LOC107947125 (nucleoside-diphosphate kinase), Gossypium hirsutum

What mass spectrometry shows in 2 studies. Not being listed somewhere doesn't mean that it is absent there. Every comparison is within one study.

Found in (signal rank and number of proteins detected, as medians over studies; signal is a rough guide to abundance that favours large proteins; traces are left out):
- mature pollen  rank 57 of 4400 (1 study)
- pollen, tetrad stage  rank 73 of 4400 (1 study)
- pollen, binucleate microspore stage  rank 99 of 4500 (1 study)
- leaf  rank 82 of 3000 (1 study)
- pollen, uninucleate microspore stage  rank 160 of 4400 (1 study)
- pollen  rank 150 of 810 (1 study)